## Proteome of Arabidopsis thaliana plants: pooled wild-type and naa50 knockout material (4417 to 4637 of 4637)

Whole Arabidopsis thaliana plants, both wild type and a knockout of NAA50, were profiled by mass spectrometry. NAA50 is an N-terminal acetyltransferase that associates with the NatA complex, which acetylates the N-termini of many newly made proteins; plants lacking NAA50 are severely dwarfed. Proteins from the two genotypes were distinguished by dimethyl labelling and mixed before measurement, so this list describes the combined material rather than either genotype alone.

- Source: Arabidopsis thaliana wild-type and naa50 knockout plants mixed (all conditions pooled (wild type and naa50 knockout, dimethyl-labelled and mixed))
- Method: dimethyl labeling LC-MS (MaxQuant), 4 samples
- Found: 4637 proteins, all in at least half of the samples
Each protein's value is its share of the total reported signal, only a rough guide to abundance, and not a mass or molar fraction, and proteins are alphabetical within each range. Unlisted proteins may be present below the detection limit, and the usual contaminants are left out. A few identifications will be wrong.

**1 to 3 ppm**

| Gene name | Protein |
| --- | --- |
| ACCT1 | Acetyl-CoA acetyltransferase 1 |
| At1g18700 | DNAJ heat shock N-terminal domain-containing protein |
| At1g22850 | (thale cress) hypothetical protein |
| At1g56700 | Peptidase C15, pyroglutamyl peptidase I-like protein |
| At1g78860 | EP1-like glycoprotein 4 |
| At1g80270 | Pentatricopeptide repeat-containing protein At1g80270, mitochondrial |
| At2g19790 | AP-4 complex subunit sigma |
| At2g47060 | Probable receptor-like protein kinase At2g47060 |
| At3g18270 | cytochrome P450, family 77, subfamily A, polypeptide 5 pseudogene |
| At3g19870 | AP-5 complex subunit beta-like protein |
| At3g48410 | Alpha/beta-Hydrolases superfamily protein |
| At4g01897 | At4g01897 |
| At4g29700 | Uncharacterized protein |
| At4g31210 | DNA topoisomerase |
| At4g39420 | Spatacsin carboxy-terminus protein |
| At5g05210 | AT5g05210/K2A11_8 |
| At5g13360 | Auxin-responsive GH3 family protein |
| At5g66720 | Probable protein phosphatase 2C 80 |
| BAK1/SERK5/SERK4/… | BRASSINOSTEROID INSENSITIVE 1-associated receptor kinase 1 |
| CYP71B4 | Cytochrome P450 71B4 |
| DELTA-ADR | AP-3 complex subunit delta |
| GN | ARF guanine-nucleotide exchange factor GNOM |
| GSTU25 | Glutathione S-transferase U25 |
| GTE4 | Transcription factor GTE4 |
| IP5P3 | Type IV inositol polyphosphate 5-phosphatase 3 |
| MIP2 | MAG2-interacting protein 2 |
| MSR2 | Protein MANNAN SYNTHESIS-RELATED 2 |
| NOP2A/NOP2B | 25S rRNA (cytosine-C(5))-methyltransferase NOP2A |
| NRPA1 | DNA-directed RNA polymerase I subunit 1 |
| PCR2 | Protein PLANT CADMIUM RESISTANCE 2 |
| PDL2 | Pterin-4-alpha-carbinolamine dehydratase 2, mitochondrial |
| PER72 | Peroxidase 72 |
| PEX6 | Peroxisomal ATPase PEX6 |
| PGPP1 | Phosphatidylglycerophosphate phosphatase 1, chloroplastic/mitochondrial |
| PHOX4 | Protein PHOX4 |
| PIRL9 | Plant intracellular Ras-group-related LRR protein 9 |
| PMK | Phosphomevalonate kinase, peroxisomal |
| PPC3 | Phosphoenolpyruvate carboxylase 3 |
| PUB44 | U-box domain-containing protein 44 |
| PUX4/PUX3 | Plant UBX domain-containing protein 4 |
| PVA21 | Vesicle-associated protein 2-1 |
| PVA22 | Vesicle-associated protein 2-2 |
| SCPL48 | Serine carboxypeptidase-like 48 |
| SPP3B | Probable sucrose-phosphatase 3b |
| TRE1 | Trehalase |
| UCH3 | Ubiquitin carboxyl-terminal hydrolase 3 |
| UGT76C2 | UDP-glycosyltransferase 76C2 |
| VAMP713 | Vesicle-associated membrane protein 713 |
| VHA-a1 | V-type proton ATPase subunit a1 |
| Y14 | RNA-binding protein Y14 |

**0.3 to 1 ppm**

| Gene name | Name |
| --- | --- |
| AAE17 | Probable acyl-activating enzyme 17, peroxisomal |
| AAO3 | Abscisic-aldehyde oxidase |
| ABCG22/ABCG27 | ABC transporter G family member 22 |
| AIR9 | 187-kDa microtubule-associated protein AIR9 |
| ALA3 | Phospholipid-transporting ATPase 3 |
| APUM5 | Pumilio homolog 5 |
| APY1 | Apyrase 1 |
| ARID3 | AT-rich interactive domain-containing protein 3 |
| At1g20760 | Uncharacterized protein At1g20760 |
| At1g20970 | Calponin-like domain protein |
| At1g27900 | Probable pre-mRNA-splicing factor ATP-dependent RNA helicase DEAH4 |
| At1g30680 | Twinkle homolog protein, chloroplastic/mitochondrial |
| At1g33030 | O-methyltransferase family protein |
| At1g48970 | Translation initiation factor eIF2B subunit delta |
| AT1G54090.1 | exocyst subunit exo70 family protein D2 |
| At1g55265 | Uncharacterized protein |
| At1g56660 | Uncharacterized protein |
| At1g60730 | Probable aldo-keto reductase 5 |
| At1g67980 | Putative caffeoyl-CoA O-methyltransferase At1g67980 |
| At1g73750 | Alpha/beta hydrolase family protein |
| At1g78010 | TrmE-type G domain-containing protein |
| At1g78150 | (thale cress) hypothetical protein |
| At2g04360 | Uncharacterized protein At2g04360 |
| AT2G04650 | KONJAC 2 |
| At2g15780 | At2g15780/F19G14.22 |
| At2g18193 | AAA-ATPase At2g18193 |
| At2g20330 | At2g20330/F11A3.12 |
| At2g24696 | B3 domain-containing protein REM-like 2 |
| At2g32170 | Uncharacterized protein At2g32170 |
| At2g35920 | DExH-box ATP-dependent RNA helicase DExH1 |
| At2g39670 | Radical SAM superfamily protein |
| At2g42975 | (thale cress) hypothetical protein |
| At3g01800 | Ribosome-recycling factor, chloroplastic |
| At3g05500 | REF/SRPP-like protein At3g05500 |
| AT3G13224 | RNA-binding glycine-rich protein D3 |
| At3g17160 | At3g17160 |
| At3g49601 | Pre-mRNA-splicing factor |
| At3g56290 | GATA-type transcription activator N-terminal domain-containing protein |
| At3g59840 | Allyl alcohol dehydrogenase-like protein |
| At4g05150 | Uncharacterized protein AT4g05150 |
| At4g23470 | PLAC8 family protein |
| At4g23680 | Bet v I/Major latex protein domain-containing protein |
| At4g24810 | Uncharacterized protein At4g24810 |
| At4g25730 | Putative rRNA methyltransferase |
| At4g25940 | Putative clathrin assembly protein At4g25940 |
| At4g31080 | Lunapark zinc ribbon domain-containing protein |
| At4g36850 | AT4G36850 protein |
| AT5G01400.1 | ENHANCED SILENCING PHENOTYPE 4 |
| At5g05570 | V-SNARE coiled-coil homology domain-containing protein |
| At5g09880 | Splicing factor-like protein |
| At5g10060 | Uncharacterized protein At5g10060 |
| At5g10290 | Probable LRR receptor-like serine/threonine-protein kinase At5g10290 |
| AT5G11480.1 |  |
| At5g16870 | peptidyl-tRNA hydrolase |
| At5g18640 | Alpha/beta-Hydrolases superfamily protein |
| AT5G25780.1 | eukaryotic translation initiation factor 3B-2,EUKARYOTIC TRANSLATION INITIATION FACTOR 3B |
| At5g34940 | Heparanase-like protein 3 |
| AT5G40490.2 | RNA-binding glycine-rich protein D5 |
| At5g45490/At5g45440 | Probable disease resistance protein At5g45490 |
| At5g48020 | 2-oxoglutarate (2OG) and Fe(II)-dependent oxygenase superfamily protein |
| At5g48370 | HotDog ACOT-type domain-containing protein |
| AT5G50680 | SUMO activating enzyme 1B,ARABIDOPSIS THALIANA SUMO ACTIVATING ENZYME 1B |
| At5g52970 | Thylakoid lumenal 15.0 kDa protein 2, chloroplastic |
| At5g58030 | Trafficking protein particle complex subunit |
| AT5G59730 | exocyst subunit exo70 family protein H7 |
| At5g60530 | Late embryogenesis abundant (LEA) protein-like protein |
| At5g62840 | Phosphoglycerate mutase family protein |
| At5g64030 | Probable methyltransferase PMT26 |
| At5g64430 | At5g64430 |
| At5g65910 | BSD domain-containing protein |
| At5g67290 | Uncharacterized protein At5g67290 |
| ATP6-2/ATP6-1 | ATP synthase subunit a-2 |
| BIG1 | Brefeldin A-inhibited guanine nucleotide-exchange protein 1 |
| BON1 | Protein BONZAI 1 |
| CCS1 | Cytochrome c biogenesis protein CCS1, chloroplastic |
| CDC48D | Cell division control protein 48 homolog D |
| CDI | Protein CDI |
| CENH3 | Histone H3-like centromeric protein CENH3 |
| CIA1 | Protein CIA1 |
| CPK6/CPK26 | Calcium-dependent protein kinase 6 |
| CXE4 | Probable carboxylesterase 4, mitochondrial |
| CYP71A12/CYP71A13/CYP71A18 | Cytochrome P450 71A12 |
| CYP71B3 | Cytochrome P450 71B3 |
| DJC76 | Chaperone protein dnaJ C76, chloroplastic |
| EIF4B3 | Eukaryotic translation initiation factor 4B3 |
| EP3 | Endochitinase EP3 |
| FCLY | Farnesylcysteine lyase |
| FMOGS-OX1 | Flavin-containing monooxygenase FMO GS-OX1 |
| FOX2 | Berberine bridge enzyme-like 4 |
| GAE1 | UDP-glucuronate 4-epimerase 1 |
| GNL1 | ARF guanine-nucleotide exchange factor GNL1 |
| HIPP06 | Heavy metal-associated isoprenylated plant protein 6 |
| HOL3 | Probable thiol methyltransferase 2 |
| HTH | Protein HOTHEAD |
| INVA | Alkaline/neutral invertase A, mitochondrial |
| ISA2 | Isoamylase 2, chloroplastic |
| ITPK4 | Inositol 1,3,4-trisphosphate 5/6-kinase 4 |
| KEG | E3 ubiquitin-protein ligase KEG |
| LACS2 | Long chain acyl-CoA synthetase 2 |
| LARP6A | La-related protein 6A |
| LOX6 | Lipoxygenase 6, chloroplastic |
| LPAT2 | 1-acyl-sn-glycerol-3-phosphate acyltransferase 2 |
| LTPG28 | Non-specific lipid transfer protein GPI-anchored 28 |
| MEE40 | Pentatricopeptide repeat-containing protein At3g53700, chloroplastic |
| MEFG1/MEFG2 | Elongation factor G-1, mitochondrial |
| MES9 | Methylesterase 9 |
| Mge1 | GrpE protein homolog 1, mitochondrial |
| MIRO2 | Mitochondrial Rho GTPase 2 |
| ML3 | MD-2-related lipid-recognition protein 3 |
| NAT12 | Nucleobase-ascorbate transporter 12 |
| NFYC9/NFYC3 | Nuclear transcription factor Y subunit C-9 |
| NIFU4 | NifU-like protein 4, mitochondrial |
| NSL1 | MACPF domain-containing protein NSL1 |
| NTMC2T6.1 | C2 domain-containing protein At1g53590 |
| NUP98A | Nuclear pore complex protein NUP98A |
| PARG2 | Probable poly(ADP-ribose) glycohydrolase 2 |
| PAT13 | Probable protein S-acyltransferase 13 |
| PAT1H1/PAT1H2 | Protein PAT1 homolog 1 |
| PATL5 | Patellin-5 |
| PFK3 | ATP-dependent 6-phosphofructokinase 3 |
| PI4KA1 | Phosphatidylinositol 4-kinase alpha 1 |
| PRMT10 | Protein arginine N-methyltransferase PRMT10 |
| PSD | Exportin-T |
| PUB4 | U-box domain-containing protein 4 |
| PUX2 | Plant UBX domain-containing protein 2 |
| PUX8 | Plant UBX domain-containing protein 8 |
| PXG4 | Probable peroxygenase 4 |
| RBG5 | Glycine-rich RNA-binding protein 5, mitochondrial |
| RBP45A | Polyadenylate-binding protein RBP45A |
| RBR1 | Retinoblastoma-related protein 1 |
| RDM16 | Protein RDM16 |
| RECA | DNA repair protein recA homolog 1, chloroplastic |
| REP | Rab escort protein 1 |
| RFC1 | Replication factor C subunit 1 |
| RFC2 | Replication factor C subunit 2 |
| RPT5B | 26S proteasome regulatory subunit 6A homolog B |
| RST1 | Protein RST1 |
| SAC8 | Phosphoinositide phosphatase SAC8 |
| SARD4 | Protein SAR DEFICIENT 4 |
| SCD2 | Coiled-coil domain-containing protein SCD2 |
| SCPL45 | Serine carboxypeptidase-like 45 |
| SKL2 | Probable inactive shikimate kinase like 2, chloroplastic |
| SMU1 | Suppressor of mec-8 and unc-52 protein homolog 1 |
| SPS3 | Solanesyl diphosphate synthase 3, chloroplastic/mitochondrial |
| STY46 | Serine/threonine-protein kinase STY46 |
| SWI3D | SWI/SNF complex subunit SWI3D |
| SZE1 | Serine/threonine-protein kinase SZE1 |
| TBL40 | Protein trichome birefringence-like 40 |
| THO1 | THO complex subunit 1 |
| TIC | Protein TIME FOR COFFEE |
| TMK3 | Receptor-like kinase TMK3 |
| TOL3 | TOM1-like protein 3 |
| UBP2 | Ubiquitin carboxyl-terminal hydrolase 2 |
| UGE3 | Bifunctional UDP-glucose 4-epimerase and UDP-xylose 4-epimerase 3 |
| VPS20.1 | Vacuolar protein sorting-associated protein 20 homolog 1 |

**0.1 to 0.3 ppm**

| Gene name | Description |
| --- | --- |
| AHA6 | ATPase 6, plasma membrane-type |
| At1g32220 | Uncharacterized protein At1g32220, chloroplastic |
| At3g07570 | Cytochrome b561 and DOMON domain-containing protein At3g07570 |
| AT3G54150.1 | EXINE FORMATION DEFECTIVE |
| At3g58760 | Integrin-linked protein kinase family |
| At4g27120 | DDRGK domain-containing protein 1 |
| DEX1 | Protein DEFECTIVE IN EXINE FORMATION 1 |
| EIN2 | Ethylene-insensitive protein 2 |
| ERDJ2B | DnaJ protein ERDJ2B |
| FAO4B | Long-chain-alcohol oxidase FAO4B |
| LESV | Protein LIKE EARLY STARVATION, chloroplastic |
| RPS9M | Small ribosomal subunit protein uS9m |
| SIS8 | Probable serine/threonine-protein kinase SIS8 |
| TFCD | Tubulin-folding cofactor D |
| TYW1 | S-adenosyl-L-methionine-dependent tRNA 4-demethylwyosine synthase |

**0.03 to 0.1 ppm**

| Gene | Description |
| --- | --- |
| ALF4 | Aberrant root formation protein 4 |